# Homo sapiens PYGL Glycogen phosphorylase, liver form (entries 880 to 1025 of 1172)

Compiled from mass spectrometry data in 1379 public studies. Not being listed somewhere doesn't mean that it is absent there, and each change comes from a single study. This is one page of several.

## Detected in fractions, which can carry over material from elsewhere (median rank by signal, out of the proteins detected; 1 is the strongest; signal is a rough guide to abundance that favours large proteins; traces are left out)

HEK293T cells, lysosomes	#530 of 2600 (1 study)
MIA PaCa-2 cells, culture medium	#540 of 2600 (2 studies, 540 to 550)
HS-5 cells, culture medium	#470 of 1900 (1 study)
liver, RIPA-insoluble fraction	#420 of 1600 (1 study)
iPSC-derived astrocytes, extracellular vesicles	#660 of 3600 (1 study)
dental pulp stem cells, culture medium	#530 of 2300 (1 study)
IMR-90 cells, soluble fraction	#930 of 7100 (1 study)
HEK293 cells, soluble fraction	#730 of 4300 (1 study)
HUVEC, culture medium	#630 of 3100 (1 study)
C91/PL cells, virions (Homo sapiens with Human T-lymphotropic virus 1)	#520 of 2100 (1 study)
LNCaP cells, extracellular vesicles	#720 of 3800 (1 study)
appendix, lysosome-enriched fraction	#560 of 2100 (1 study)
HT-29 cells, culture medium	#570 of 2200 (1 study)
middle frontal gyrus, membranes	#500 of 1700 (1 study)
trophectoderm stem cells, extracellular vesicles	#590 of 2300 (1 study)
virions (Human betaherpesvirus 5 with Homo sapiens)	#660 of 2800 (1 study)
iPSC-derived astrocytes, extracellular vesicles (Homo sapiens with JC polyomavirus)	#780 of 3600 (1 study)
PC-3 cells, membranes	#880 of 4600 (1 study)
16HBE14o- cells, microvesicles (Homo sapiens with Mycobacteroides abscessus)	#880 of 4500 (1 study)
pancreatic stellate cells, culture medium	#600 of 2100 (1 study)
PANC-1 cells, culture medium	#710 of 2800 (1 study)
SiHa cells, cytoplasm	#620 of 2200 (1 study)
HT-29 cells, extracellular vesicles	#690 of 2300 (1 study)
IMR-90 cells, insoluble fraction	#1200 of 7300 (1 study)
Huh7 cells, cytoplasm	#1100 of 5700 (1 study)
engineered vascular tissue, ECM-enriched extract (guanidine)	#1300 of 7800 (1 study)
spinal cord, synaptoneurosomes	#1200 of 5500 (1 study)
engineered vascular tissue, soluble extract	#1400 of 8100 (1 study)
16HBE14o- cells, microvesicles	#1100 of 3800 (1 study)
LS1034 cells, culture medium	#1400 of 5700 (1 study)
foreskin fibroblasts, cytoplasm	#1600 of 5900 (1 study)

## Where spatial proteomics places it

cytosol	U2OS cells, HEK293 cells, SGBS adipocytes, THP-1 cells, HaCaT cells, CFBE41o- cells, A549 cells

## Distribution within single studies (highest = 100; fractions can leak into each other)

thyroid cancer cells 100, pleura cancer cell lines 88, skin cancer cell lines 68, urinary tract cancer cells 56, down to prostate cancer cell lines 22
RERF-LC-KJ cells 100, ABC-1 cells 28, PC-3 cells 6
HCC1569 cells 100, HCC1954 cells 55, BT-549 cells 51, SK-BR-3 cells 50, down to HCC1187 cells 22
SUM149PT cells 100, HCC1143 cells 81, HCC38 cells 78, MDA-MB-157 cells 74, down to HCC1419 cells 27
MDA-MB-231 cells 100, BT-549 cells 71, HCC2157 cells 51, HCC1937 cells 30, down to MDA-MB-453 cells 18
cortical neurons 100, induced pluripotent stem cells 74, neural progenitor cells 19
hepatocytes 100, Kupffer cells 11, liver sinusoidal endothelial cells 5, hepatic stellate cells 4
foreskin fibroblasts 100, induced pluripotent stem cells 58, embryoid bodies 53
foreskin fibroblasts 100, embryonic stem cells 57, embryoid bodies 52
Caki-2 cells 100, ACHN cells 89, A-498 cells 68, Caki-1 cells 27
OCI-AML2 cells 100, OCI-AML3 cells 82, MOLM-13 cells 72, OCI-AML5 cells 70, down to RS4;11 cells 1
RPMI-7951 cells 100, SK-MEL-3 cells 98, G-361 cells 54, A375 cells 33, down to SK-MEL-1 cells 13
SUP-B15 cells 100, COG-LL-355h cells 82, HAL-01 cells 57, NALM-16 cells 43, down to MOLT-16 cells 5
KYSE-270 cells 100, SU.86.86 cells 59, COR-L24 cells 22, TT cells 8
embryonic stem cells 100, foreskin fibroblasts 98, 2102Ep cells 41
Caco-2 cells membranes 100, PNT2 cells membranes 44
CAL-33 cells 100, HEK293T cells 60, SK-N-AS cells 47, Jurkat cells 2
adipocytes 100, white adipose tissue 55, stromal vascular fraction 11
HEK293T cells 100, HCT116 cells 91, U2OS cells 41, RPE1 cells 28
SNU-387 cells 100, HepG2 cells 86, Huh7 cells 84, HLE cells 77, down to PLC/PRF/5 cells 34
NCI-H1975 cells 100, NCI-H2030 cells 66, SK-MEL-2 cells 66, SK-MEL-147 cells 31, down to K562 cells 6
SW1990 cells 100, Panc 10.05 cells 53, MIA PaCa-2 cells 42, PANC-1 cells 8
HepG2 cells 100, HEK293 cells 72, MCF7 cells 57, GAMG cells 44, down to LNCaP cells 2
SNU-387 cells 100, PH5CM-LTb1 cells 97, HepG2 cells 88, Huh7 cells 86, down to PLC/PRF/5 cells 35
NCI-H23 cells culture medium 100, NCI-H1975 cells culture medium 76, NCI-H1437 cells culture medium 33
IGROV1 cells 100, CaOV3 cells 67, SK-OV-3 cells 65, A2780 cells 41, down to OVSAHO cells 20
gastric tumor stroma 100, gastric tumor tissue 93, gastric tumor tissue immune cells 49
fractions of neural stem cells: cytosol 100, whole 86, nucleus 24
NOMO-1 cells 100, MOLM-16 cells 19, K562 cells 5
fractions of HEK293T cells: whole 100, microsomes 97, REEP5-positive ER membrane vesicles 41

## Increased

actinomycin D + nutlin-3a vs untreated — human A549 lung carcinoma cells (lysate) — 3.6× (n=3)
7 days storage vs immediate processing, citrate tube — large extracellular vesicles isolated from blood plasma of healthy adults — 3.1× (n=3)
COVID-19 patients vs healthy controls — high-abundance-protein-depleted serum from adult humans — 1.4× (n=7)
c9+FTLD-TDP vs healthy control — brain tissue from human donors — 1.6× (n=10)
3D culture vs 2D culture — human C3A hepatocellular carcinoma cells — 1.5× (n=3)
SARS-CoV-2 infection (24 h) vs mock — human Calu-3 cells — 1.9× (n=3)
hESC-macrophage engraftment vs no macrophages, day 3 — engineered cardiac microtissues from human embryonic stem cell-derived cardiomyocytes and fibroblasts — 1.6× (n=7)
development group (neonates and infants) vs children and adults — brain microvessels isolated from post-mortem human cortex — 5.7× (n=10)
differentiated cells vs stem cells — differentiated epithelial cells of human colon organoids grown in vitro vs stem cells of human colon organoids grown in vitro — 1.6× (n=3)
neurons vs neural progenitor cells — cortical neurons differentiated from human induced pluripotent stem cells vs neural progenitor cells differentiated from human induced pluripotent stem cells — 5.1× (n=6)
rosiglitazone vs solvent control — adipocytes differentiated in culture from stromal vascular fraction cells of human subcutaneous adipose tissue — 3.4× (n=7)
miR-497-5p mimic vs negative control mimic — human DLD-1 colorectal cancer cells — 2.9× (n=3)
embryoid body differentiation vs undifferentiated stem cells — embryoid bodies differentiated from human H9 embryonic stem cells vs human H9 embryonic stem cells — 1.3× (n=3)
CSC-enriched spheroids in serum-free 3D culture vs adherent parental cells in serum-containing medium — human HCT116 colorectal cancer cells — 1.6× (n=3)
Httex1 72Q vs Httex1 16Q — urea-soluble insoluble fraction of human HEK293 cells transfected with huntingtin exon 1 constructs — 5.6× (n=3)
Httex1 72Q-GFP vs GFP alone — urea-soluble insoluble fraction of human HEK293 cells transfected with huntingtin exon 1 constructs — 6.8× (n=3)
E326K GCase overexpression vs empty vector — human Flp-In T-REx HEK293 cells inducibly expressing V5-FLAG-tagged GCase or empty vector — 1.3× (n=2)
COX6B1 knockout vs wild type — human HEK293 cells — 1.8× (n=3)
ATP5F1B knockout vs wild type — human HEK293 cells — 1.6× (n=3)
SDHA knockout vs control — human HEK293 cells — 1.6× (n=3)
ATP5PD knockout vs wild type — human HEK293T cells — 1.5× (n=3)
MG132 vs DMSO in cysteine-free medium — human HEK293T cells — 2.1× (n=4)
day 12 of hepatogenic differentiation vs day 0 undifferentiated — human induced pluripotent stem cells undergoing hepatogenic differentiation — 3.2× (n=4)
day 12 of HC3X differentiation vs day 0 undifferentiated — human induced pluripotent stem cells undergoing hepatogenic differentiation — 3.8× (n=4)
day 20 of HC3X differentiation vs day 0 undifferentiated — human induced pluripotent stem cells undergoing hepatogenic differentiation — 3.7× (n=4)
venetoclax-azacitidine resistant subline vs parental — human HL-60 acute myeloid leukemia cells — 1.9× (n=4)
PHD2 and GSTP1 double knockout vs control — human HT29 colorectal cancer cells — 2.1× (n=3)
ionizing radiation-induced senescence vs proliferating cells — human hTERT RPE-1 retinal pigment epithelial cells — 2.6× (n=4)
ulcer edge vs paired non-involved tissue — ileal biopsies from patients with Crohn's disease — 1.8× (n=8)
Inflachromene (5 days) vs untreated — proliferative early-passage human IMR90 lung fibroblasts — 1.6× (n=3)
induced hepatocytes vs iPSCs, both control — induced hepatocytes differentiated from human iPSCs in culture vs human induced pluripotent stem cells — 4.6× (n=5)
Ngn2-induced neurons (18 days) vs hiPSCs — human hiPSC-derived Ngn2-induced neurons vs human hiPSCs — 5.8× (n=2)
ATG12 knockout vs wild type — day-12 induced neurons derived from human H9 embryonic stem cells — 1.5× (n=3)
day 60 vs day 5 of maturation, wild type — human iPSC-derived cardiomyocytes — 5.4× (n=3)
day 60 vs day 5 of maturation, cTnC D65A mutant — human iPSC-derived cardiomyocytes — 7.1× (n=3)
day 17 of differentiation vs day 0 — human induced pluripotent stem cells differentiated into keratinocytes in culture — 2.6× (n=5)
passage 0 vs day 17 of differentiation — human induced pluripotent stem cells differentiated into keratinocytes in culture — 2.3× (n=5)
day 21 of neuronal differentiation vs undifferentiated iPSCs — human KOLF2.1J iPSCs differentiated into neurons in culture — 2.3× (n=5)
day 28 of neuronal differentiation vs undifferentiated iPSCs — human KOLF2.1J iPSCs differentiated into neurons in culture — 2.3× (n=5)
day 4 of differentiation vs day 0 iPSCs — human Ff-I01 iPSCs differentiated into hepatocyte-like cells in 2D culture — 1.4× (n=2)
day 11 of differentiation vs day 0 iPSCs — human Ff-I01 iPSCs differentiated into hepatocyte-like cells in 2D culture — 1.8× (n=3)
day 13 of differentiation vs day 0 iPSCs — human Ff-I01 iPSCs differentiated into hepatocyte-like cells in 2D culture — 3.5× (n=3)
day 17 of differentiation vs day 0 iPSCs — human Ff-I01 iPSCs differentiated into hepatocyte-like cells in 2D culture — 4.3× (n=2)
day 21 of differentiation vs day 0 iPSCs — human Ff-I01 iPSCs differentiated into hepatocyte-like cells in 2D culture — 11× (n=3)
chronic BRAF-inhibitor resistant vs parental, both DMSO-treated — human K029A melanoma cells — 1.4× (n=3)
PMA vs untreated, in SNORD127-inactivated cells — human K562 cells with SNORD127 gene inactivated — 2.6× (n=3)
PMA vs untreated, in SNORD98-inactivated cells — human K562 cells with SNORD98 gene inactivated — 1.9× (n=4)
PMA vs untreated, in SNORD91A-inactivated cells — human K562 cells with SNORD91A gene inactivated — 2.1× (n=4)
differentiation day 2 (48 h) vs proliferating myoblasts (day -1) — immortalized human KM155C25 skeletal muscle satellite cells — 1.6× (n=3)
differentiation day 3 (72 h) vs proliferating myoblasts (day -1) — immortalized human KM155C25 skeletal muscle satellite cells — 1.8× (n=3)
differentiation day 4 (96 h) vs proliferating myoblasts (day -1) — immortalized human KM155C25 skeletal muscle satellite cells — 2× (n=3)
hepatocellular carcinoma vs intrahepatic cholangiocarcinoma on normal liver — fresh-frozen tumour tissue from patients with liver or bile duct cancers — 2.6× (n=6)
lung adenocarcinoma vs matched adjacent normal lung — surgically resected lung tissue from lung adenocarcinoma patients — 2.4× (n=22)
TGF-β1 (10 days) vs untreated — human MCF10A cells — 1.5× (n=2)
long-term estrogen-deprived (LTED) vs parental, both serum-starved and unstimulated — human MCF7 breast cancer cells — 2.5× (n=3)
long-term estrogen-deprived (LTED) cells in their own estrogen-free medium vs parental cells in normal medium — human MCF7 breast cancer cells — 3.6× (n=3)
long-term estrogen deprivation vs parental regular medium — human MCF7 breast cancer cells — 3.4× (n=3)
palbociclib (7 days) vs DMSO, in serum-containing medium — human MDA-MB-231 breast cancer cells — 2× (n=2)
palbociclib (7 days) vs DMSO, serum-free medium for the last 24 h — human MDA-MB-231 breast cancer cells — 2.1× (n=3)
palbociclib (7 days) vs DMSO — serum-free culture medium of human MDA-MB-231 breast cancer cells — 1.7× (n=3)
PMA vs untreated — human MO3.13 oligodendroglial cell line — 1.5× (n=3)
100 nM crenolanib vs DMSO control — extracellular vesicles secreted by human MOLM-14 acute myeloid leukemia cells — 1.5× (n=3)
10 nM crenolanib plus 50 nM HPI-1 vs DMSO control — extracellular vesicles secreted by human MOLM-14 acute myeloid leukemia cells — 1.5× (n=3)
M2a (M-CSF, then IL-4 and IL-13) vs M1 (GM-CSF, then LPS and IFN-γ) — primary human monocyte-derived macrophages differentiated in vitro from blood CD14+ monocytes — 3× (n=4)
M2c (M-CSF, then IL-10) vs M1 (GM-CSF, then LPS and IFN-γ) — primary human monocyte-derived macrophages differentiated in vitro from blood CD14+ monocytes — 3.5× (n=4)
DOT1L inhibitor plus EZH2 inhibitor vs DMSO — human OCI-Ly18 diffuse large B cell lymphoma cells — 1.5× (n=4)
RMC-7977 (168 h) vs DMSO — human PANC-1 pancreatic cancer cells — 1.5× (n=3)
acinar cell carcinoma vs normal — formalin-fixed paraffin-embedded pancreas tissue from people — 1.9× (n=9)
pancreatoblastoma vs normal — formalin-fixed paraffin-embedded pancreas tissue from people — 2.4× (n=9)
pancreatic ductal adenocarcinoma vs normal — formalin-fixed paraffin-embedded pancreas tissue from people — 6.9× (n=9)
PC3 prostate cancer cells vs benign RWPE-1 cells, both in MEM — human PC3 prostate cancer cells vs human RWPE-1 benign prostate epithelial cells — 9.2× (n=3)
castration-resistant LNCaP-AI vs hormone-naive LNCaP tumours — orthotopic tumours from human LNCaP prostate cancer cells grown in the prostate of male nude mice — 7× (n=3)
STAU1 knockdown vs control — human RD embryonal rhabdomyosarcoma cells — 1.5× (n=3)
day 8 vs day 0 of neuronal induction, 2D culture — human ReNcell neural stem cells differentiated into neurons — 1.3× (n=2)
day 18 vs day 0 of neuronal induction, 2D culture — human ReNcell neural stem cells differentiated into neurons — 1.4× (n=2)
palbociclib 6 days vs 2 days — human RPE1 cells arrested in G1 with palbociclib — 1.6× (n=3)
palbociclib alone (enlarged) vs palbociclib plus Torin1 for 6 days — human RPE1 cells arrested in G1 with palbociclib — 1.6× (n=3)
enlarged cells vs contact-inhibited cells, both in palbociclib for 6 days — human RPE1 cells arrested in G1 with palbociclib — 1.6× (n=3)
heterozygous USP7 knockout vs wild type, undifferentiated — human SH-SY5Y neuroblastoma cells — 2.6× (n=3)
heterozygous USP7 knockout vs wild type, differentiated — human SH-SY5Y neuroblastoma cells — 3.8× (n=3)
FT671 vs DMSO, undifferentiated — human SH-SY5Y neuroblastoma cells — 16× (n=3)
differentiation for 10 days vs undifferentiated, wild type — human SH-SY5Y neuroblastoma cells — 1.6× (n=3)
skin incision vs contralateral non-incised skin — skin biopsies of human volunteers — 1.6× (n=21)
2 days after wounding vs 1 day after wounding — full-thickness skin biopsies from leg wounds of healthy older adults — 1.6× (n=14)